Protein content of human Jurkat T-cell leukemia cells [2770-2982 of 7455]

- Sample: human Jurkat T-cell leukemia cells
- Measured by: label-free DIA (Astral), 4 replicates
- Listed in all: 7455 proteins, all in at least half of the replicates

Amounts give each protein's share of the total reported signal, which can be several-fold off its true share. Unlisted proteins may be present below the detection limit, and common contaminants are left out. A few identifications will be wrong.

Rank	Gene name	Protein id	Description	Amount (ppm)	Detected in
2770	NCDN	Q9UBB6	Neurochondrin	38	4/4
2771	FAM133B/FAM133A	Q5BKY9	Protein FAM133B	38	4/4
2772	NFYB	P25208	Nuclear transcription factor Y subunit beta	38	4/4
2773	METTL13	Q8N6R0	eEF1A lysine and N-terminal methyltransferase	38	4/4
2774	PUS7	Q96PZ0	Pseudouridylate synthase 7 homolog	38	4/4
2775	CLPTM1L	Q96KA5	Lipid scramblase CLPTM1L	38	4/4
2776	GATD1	Q8NB37	Glutamine amidotransferase-like class 1 domain-containing protein 1	38	4/4
2777	HMG20A	Q9NP66	High mobility group protein 20A	38	4/4
2778	MRM1	Q6IN84	rRNA methyltransferase 1, mitochondrial	38	4/4
2779	SCML2	Q9UQR0	Sex comb on midleg-like protein 2	38	4/4
2780	GRAMD1C	Q8IYS0	Protein Aster-C	37	3/4
2781	EXOSC3	Q9NQT5	Exosome complex component RRP40	37	4/4
2782	INTS13	Q9NVM9	Integrator complex subunit 13	37	4/4
2783	TAOK3	Q9H2K8	Serine/threonine-protein kinase TAO3	37	4/4
2784	FANCD2	Q9BXW9	Fanconi anemia group D2 protein	37	4/4
2785	RPAP1	Q9BWH6	RNA polymerase II-associated protein 1	37	4/4
2786	DLG1	Q12959	Disks large homolog 1	37	4/4
2787	SQSTM1	Q13501	Sequestosome-1	37	4/4
2788	NUDT16L1	Q9BRJ7	Tudor-interacting repair regulator protein	37	4/4
2789	HDGFL3	Q9Y3E1	Hepatoma-derived growth factor-related protein 3	37	4/4
2790	DGKA	P23743	Diacylglycerol kinase alpha	37	4/4
2791	HSP90AA4P	Q58FG1	Putative heat shock protein HSP 90-alpha A4	37	4/4
2792	TUBAL3	A6NHL2	Tubulin alpha chain-like 3	37	4/4
2793	NDUFB11	Q9NX14	NADH dehydrogenase [ubiquinone] 1 beta subcomplex subunit 11, mitochondrial	37	4/4
2794	NDUFA2	O43678	NADH dehydrogenase [ubiquinone] 1 alpha subcomplex subunit 2	37	4/4
2795	TACC3	Q9Y6A5	Transforming acidic coiled-coil-containing protein 3	37	4/4
2796	POLR1G	O15446	DNA-directed RNA polymerase I subunit RPA34	37	4/4
2797	TOMM22	Q9NS69	Mitochondrial import receptor subunit TOM22 homolog	37	4/4
2798	EPB41	P11171	Protein 4.1	37	4/4
2799	TMED5	Q9Y3A6	Transmembrane emp24 domain-containing protein 5	37	4/4
2800	NDC80	O14777	Kinetochore protein NDC80 homolog	37	4/4
2801	BOLA1	Q9Y3E2	BolA-like protein 1	37	4/4
2802	TAP1	Q03518	Antigen peptide transporter 1	37	4/4
2803	KNSTRN	Q9Y448	Small kinetochore-associated protein	37	4/4
2804	SHTN1	A0MZ66	Shootin-1	37	4/4
2805	HMCES	Q96FZ2	Abasic site processing protein HMCES	37	4/4
2806	EMC4	Q5J8M3	ER membrane protein complex subunit 4	37	4/4
2807	PLK1	P53350	Serine/threonine-protein kinase PLK1	37	4/4
2808	SLC1A4	P43007	Neutral amino acid transporter A	37	4/4
2809	ANXA3	P12429	Annexin A3	37	4/4
2810	PTGES2	Q9H7Z7	Prostaglandin E synthase 2	37	4/4
2811	GATAD2B	Q8WXI9	Transcriptional repressor p66-beta	37	4/4
2812	NDUFB3	O43676	NADH dehydrogenase [ubiquinone] 1 beta subcomplex subunit 3	37	4/4
2813	GBF1	Q92538	Golgi-specific brefeldin A-resistance guanine nucleotide exchange factor 1	37	4/4
2814	SLC25A20	O43772	Mitochondrial carnitine/acylcarnitine carrier protein	37	4/4
2815	TUBB2A/TUBB2B	Q13885	Tubulin beta-2A chain	37	4/4
2816	VPS45	Q9NRW7	Vacuolar protein sorting-associated protein 45	37	4/4
2817	NDUFA7	O95182	NADH dehydrogenase [ubiquinone] 1 alpha subcomplex subunit 7	37	4/4
2818	CD247	P20963	T-cell surface glycoprotein CD3 zeta chain	36	4/4
2819	NSUN4	Q96CB9	5-cytosine rRNA methyltransferase NSUN4	36	4/4
2820	NISCH	Q9Y2I1	Nischarin	36	4/4
2821	VPS11	Q9H270	Vacuolar protein sorting-associated protein 11 homolog	36	4/4
2822	DCTN5	Q9BTE1	Dynactin subunit 5	36	4/4
2823	ALDH3A2	P51648	Aldehyde dehydrogenase family 3 member A2	36	4/4
2824	ZNF512	Q96ME7	Zinc finger protein 512	36	4/4
2825	ATXN2	Q99700	Ataxin-2	36	4/4
2826	RBX1	P62877	E3 ubiquitin-protein ligase RBX1	36	4/4
2827	TATDN1	Q6P1N9	Deoxyribonuclease TATDN1	36	4/4
2828	EPHX1	P07099	Epoxide hydrolase 1	36	4/4
2829	TNPO2	O14787	Transportin-2	36	4/4
2830	ACTR10	Q9NZ32	Actin-related protein 10	36	4/4
2831	SYPL1	Q16563	Synaptophysin-like protein 1	36	4/4
2832	ARHGAP4	P98171	Rho GTPase-activating protein 4	36	4/4
2833	GTF3C2	Q8WUA4	General transcription factor 3C polypeptide 2	36	4/4
2834	DHX33	Q9H6R0	ATP-dependent RNA helicase DHX33	36	4/4
2835	RSBN1L	Q6PCB5	Lysine-specific demethylase RSBN1L	36	4/4
2836	CAPN13	Q6MZZ7	Calpain-13	36	3/4
2837	DERPC	P0CG12	Decreased expression in renal and prostate cancer protein	36	4/4
2838	BRD9	Q9H8M2	Bromodomain-containing protein 9	36	4/4
2839	MDP1	Q86V88	Magnesium-dependent phosphatase 1	36	4/4
2840	PALS2	Q9NZW5	Protein PALS2	36	4/4
2841	ACYP1	P07311	Acylphosphatase-1	36	4/4
2842	CARMIL2	Q6F5E8	Capping protein, Arp2/3 and myosin-I linker protein 2	36	4/4
2843	LNPEP	Q9UIQ6	Leucyl-cystinyl aminopeptidase	36	4/4
2844	FBXO7	Q9Y3I1	F-box only protein 7	36	4/4
2845	FNTA	P49354	Protein farnesyltransferase/geranylgeranyltransferase type-1 subunit alpha	36	4/4
2846	MRPL54	Q6P161	Large ribosomal subunit protein mL54	36	4/4
2847	CHMP7	Q8WUX9	Charged multivesicular body protein 7	36	4/4
2848	GPHN	Q9NQX3	Gephyrin	36	4/4
2849	SYK	P43405	Tyrosine-protein kinase SYK	36	4/4
2850	SUZ12	Q15022	Polycomb protein SUZ12	36	4/4
2851	AGGF1	Q8N302	Angiogenic factor with G patch and FHA domains 1	36	4/4
2852	PSMG3	Q9BT73	Proteasome assembly chaperone 3	36	4/4
2853	PTPN7	P35236	Tyrosine-protein phosphatase non-receptor type 7	36	4/4
2854	CDK5RAP3	Q96JB5	CDK5 regulatory subunit-associated protein 3	36	4/4
2855	CHD1L	Q86WJ1	Chromodomain-helicase-DNA-binding protein 1-like	36	4/4
2856	HIKESHI	Q53FT3	Protein Hikeshi	36	4/4
2857	ZNF638	Q14966	Zinc finger protein 638	36	4/4
2858	TBC1D9B	Q66K14	TBC1 domain family member 9B	36	4/4
2859	PRIM2	P49643	DNA primase large subunit	36	4/4
2860	GOLPH3	Q9H4A6	Golgi phosphoprotein 3	36	4/4
2861	DCTPP1	Q9H773	dCTP pyrophosphatase 1	36	4/4
2862	POLR2G	P62487	DNA-directed RNA polymerase II subunit RPB7	36	4/4
2863	WRNIP1	Q96S55	ATPase WRNIP1	36	4/4
2864	TRAPPC4	Q9Y296	Trafficking protein particle complex subunit 4	36	4/4
2865	SWAP70	Q9UH65	Switch-associated protein 70	36	4/4
2866	PHAX	Q9H814	Phosphorylated adapter RNA export protein	36	4/4
2867	NT5C3B	Q969T7	7-methylguanosine phosphate-specific 5'-nucleotidase	35	4/4
2868	UTP11	Q9Y3A2	Probable U3 small nucleolar RNA-associated protein 11	35	4/4
2869	TMEM38B	Q9NVV0	Trimeric intracellular cation channel type B	35	4/4
2870	RIC8A	Q9NPQ8	Chaperone Ric-8A	35	4/4
2871	CTDSPL2	Q05D32	CTD small phosphatase-like protein 2	35	4/4
2872	TK1	P04183	Thymidine kinase, cytosolic	35	4/4
2873	XRCC4	Q13426	DNA repair protein XRCC4	35	4/4
2874	MARS2	Q96GW9	Methionine--tRNA ligase, mitochondrial	35	4/4
2875	SYNJ2BP	P57105	Synaptojanin-2-binding protein	35	4/4
2876	FMR1	Q06787	Fragile X messenger ribonucleoprotein 1	35	4/4
2877	CRYZL1	O95825	Quinone oxidoreductase-like protein 1	35	4/4
2878	TSR2	Q969E8	Pre-rRNA-processing protein TSR2 homolog	35	4/4
2879	DCTN4	Q9UJW0	Dynactin subunit 4	35	4/4
2880	NGLY1	Q96IV0	Peptide-N(4)-(N-acetyl-beta-glucosaminyl)asparagine amidase	35	4/4
2881	MECR	Q9BV79	Enoyl-[acyl-carrier-protein] reductase, mitochondrial	35	4/4
2882	CREB1	P16220	Cyclic AMP-responsive element-binding protein 1	35	4/4
2883	TRB/TRBC1	P0DTU4	T cell receptor beta chain MC.7.G5	35	4/4
2884	RAB22A	Q9UL26	Ras-related protein Rab-22A	35	4/4
2885	LYPLAL1	Q5VWZ2	Lysophospholipase-like protein 1	35	4/4
2886	CEP70	Q8NHQ1	Centrosomal protein of 70 kDa	35	3/4
2887	TRIM21	P19474	E3 ubiquitin-protein ligase TRIM21	35	4/4
2888	ZC3H4	Q9UPT8	Zinc finger CCCH domain-containing protein 4	35	4/4
2889	USP15	Q9Y4E8	Ubiquitin carboxyl-terminal hydrolase 15	35	4/4
2890	TRIM65	Q6PJ69	E3 ubiquitin-protein ligase TRIM65	35	4/4
2891	MRPL53	Q96EL3	Large ribosomal subunit protein mL53	35	4/4
2892	CCDC22	O60826	Coiled-coil domain-containing protein 22	35	4/4
2893	SHPK	Q9UHJ6	Sedoheptulokinase	35	4/4
2894	SMARCAD1	Q9H4L7	SWI/SNF-related matrix-associated actin-dependent regulator of chromatin subfamily A containing DEAD/H box 1	35	4/4
2895	ERCC6L	Q2NKX8	DNA excision repair protein ERCC-6-like	35	4/4
2896	COX6B1	P14854	Cytochrome c oxidase subunit 6B1	35	4/4
2897	WDR33	Q9C0J8	pre-mRNA 3' end processing protein WDR33	35	4/4
2898	TOR1AIP2	Q8NFQ8	Torsin-1A-interacting protein 2	35	4/4
2899	PINX1	Q96BK5	PIN2/TERF1-interacting telomerase inhibitor 1	35	4/4
2900	MRPL2	Q5T653	Large ribosomal subunit protein uL2m	35	4/4
2901	VPS36	Q86VN1	Vacuolar protein-sorting-associated protein 36	35	4/4
2902	ZNF330	Q9Y3S2	Zinc finger protein 330	35	4/4
2903	PPP1R2/PPP1R2B	P41236	Protein phosphatase inhibitor 2	35	4/4
2904	NUF2	Q9BZD4	Kinetochore protein Nuf2	35	4/4
2905	GSPT2	Q8IYD1	Eukaryotic peptide chain release factor GTP-binding subunit ERF3B	35	4/4
2906	RAB27A	P51159	Ras-related protein Rab-27A	35	4/4
2907	MLLT11	Q13015	Protein AF1q	35	4/4
2908	RPP25L	Q8N5L8	Ribonuclease P protein subunit p25-like protein	35	4/4
2909	MEN1	O00255	Menin	35	4/4
2910	CDCA8	Q53HL2	Borealin	35	4/4
2911	BRD3	Q15059	Bromodomain-containing protein 3	35	4/4
2912	RBM19	Q9Y4C8	Probable RNA-binding protein 19	35	4/4
2913	MLH1	P40692	DNA mismatch repair protein Mlh1	34	4/4
2914	GOLT1B	Q9Y3E0	Vesicle transport protein GOT1B	34	4/4
2915	EXOC8	Q8IYI6	Exocyst complex component 8	34	4/4
2916	PRPSAP1	Q14558	Phosphoribosyl pyrophosphate synthase-associated protein 1	34	4/4
2917	SLC39A14	Q15043	Metal cation symporter ZIP14	34	4/4
2918	C3orf70	A6NLC5	UPF0524 protein C3orf70	34	4/4
2919	NRM	Q8IXM6	Nurim	34	4/4
2920	TCAF1	Q9Y4C2	TRPM8 channel-associated factor 1	34	4/4
2921	COMMD4	Q9H0A8	COMM domain-containing protein 4	34	4/4
2922	TPMT	P51580	Thiopurine S-methyltransferase	34	4/4
2923	PRXL2A	Q9BRX8	Peroxiredoxin-like 2A	34	4/4
2924	BRD2	P25440	Bromodomain-containing protein 2	34	4/4
2925	SNX9	Q9Y5X1	Sorting nexin-9	34	4/4
2926	HINT2	Q9BX68	Adenosine 5'-monophosphoramidase HINT2	34	4/4
2927	RPUSD2	Q8IZ73	Pseudouridylate synthase RPUSD2	34	4/4
2928	PHKG2	P15735	Phosphorylase b kinase gamma catalytic chain, liver/testis isoform	34	4/4
2929	RHOT2	Q8IXI1	Mitochondrial Rho GTPase 2	34	4/4
2930	UTP23	Q9BRU9	rRNA-processing protein UTP23 homolog	34	4/4
2931	MAD1L1	Q9Y6D9	Mitotic spindle assembly checkpoint protein MAD1	34	4/4
2932	DCTN6	O00399	Dynactin subunit 6	34	4/4
2933	ZNF22	P17026	Zinc finger protein 22	34	4/4
2934	LSM3	P62310	U6 snRNA-associated Sm-like protein LSm3	34	3/4
2935	LIG4	P49917	DNA ligase 4	34	4/4
2936	UGDH	O60701	UDP-glucose 6-dehydrogenase	34	4/4
2937	SLFN11	Q7Z7L1	Schlafen family member 11	34	4/4
2938	DHX37	Q8IY37	Probable ATP-dependent RNA helicase DHX37	34	4/4
2939	CBS	P35520	Cystathionine beta-synthase	34	4/4
2940	CETN3	O15182	Centrin-3	34	4/4
2941	PLEKHF2	Q9H8W4	Pleckstrin homology domain-containing family F member 2	34	4/4
2942	RNF138	Q8WVD3	E3 ubiquitin-protein ligase RNF138	34	4/4
2943	METTL16	Q86W50	RNA N(6)-adenosine-methyltransferase METTL16	34	4/4
2944	MEMO1	Q9Y316	Protein MEMO1	34	4/4
2945	CCNB2	O95067	G2/mitotic-specific cyclin-B2	34	4/4
2946	PRKCD	Q05655	Protein kinase C delta type	34	4/4
2947	GPATCH4	Q5T3I0	G patch domain-containing protein 4	34	4/4
2948	SCLY	Q96I15	Selenocysteine lyase	34	4/4
2949	STX18	Q9P2W9	Syntaxin-18	34	4/4
2950	YRDC	Q86U90	Threonylcarbamoyl-AMP synthase	34	4/4
2951	MIPEP	Q99797	Mitochondrial intermediate peptidase	34	4/4
2952	PALM2AKAP2	Q9Y2D5	PALM2-AKAP2 fusion protein	34	4/4
2953	CACNA1E	Q15878	Voltage-dependent R-type calcium channel subunit alpha-1E	34	2/4
2954	ARFGAP3	Q9NP61	ADP-ribosylation factor GTPase-activating protein 3	34	4/4
2955	RAB3GAP1	Q15042	Rab3 GTPase-activating protein catalytic subunit	34	4/4
2956	AKAP8L	Q9ULX6	A-kinase anchor protein 8-like	34	4/4
2957	INCENP	Q9NQS7	Inner centromere protein	34	4/4
2958	GTF2H2/GTF2H2C	Q13888	General transcription factor IIH subunit 2	34	4/4
2959	CUSTOS	Q96C57	Protein CUSTOS	34	4/4
2960	PGM3	O95394	Phosphoacetylglucosamine mutase	34	4/4
2961	PIGS	Q96S52	GPI-anchor transamidase component PIGS	34	4/4
2962	EXOC3	O60645	Exocyst complex component 3	33	4/4
2963	ABCC1	P33527	Multidrug resistance-associated protein 1	33	4/4
2964	GPATCH8	Q9UKJ3	G patch domain-containing protein 8	33	4/4
2965	PPP6R3	Q5H9R7	Serine/threonine-protein phosphatase 6 regulatory subunit 3	33	4/4
2966	LRRC40	Q9H9A6	Leucine-rich repeat-containing protein 40	33	4/4
2967	GOLGA3	Q08378	Golgin subfamily A member 3	33	4/4
2968	EXOC5	O00471	Exocyst complex component 5	33	4/4
2969	HPCAL1	P37235	Hippocalcin-like protein 1	33	4/4
2970	RABL3	Q5HYI8	Rab-like protein 3	33	4/4
2971	SYF2	O95926	Pre-mRNA-splicing factor SYF2	33	4/4
2972	COA3	Q9Y2R0	Cytochrome c oxidase assembly factor 3 homolog, mitochondrial	33	4/4
2973	MORF4L2	Q15014	Mortality factor 4-like protein 2	33	4/4
2974	MAGEA9	P43362	Melanoma-associated antigen 9	33	4/4
2975	GRK3	P35626	G protein-coupled receptor kinase 3	33	4/4
2976	COX7C	P15954	Cytochrome c oxidase subunit 7C, mitochondrial	33	4/4
2977	KIF16B	Q96L93	Kinesin-like protein KIF16B	33	4/4
2978	MEAF6	Q9HAF1	Chromatin modification-related protein MEAF6	33	4/4
2979	MTG1	Q9BT17	Mitochondrial ribosome-associated GTPase 1	33	4/4
2980	CASP7	P55210	Caspase-7	33	4/4
2981	KIFC1	Q9BW19	Kinesin-like protein KIFC1	33	4/4
2982	TIMM13	Q9Y5L4	Mitochondrial import inner membrane translocase subunit Tim13	33	4/4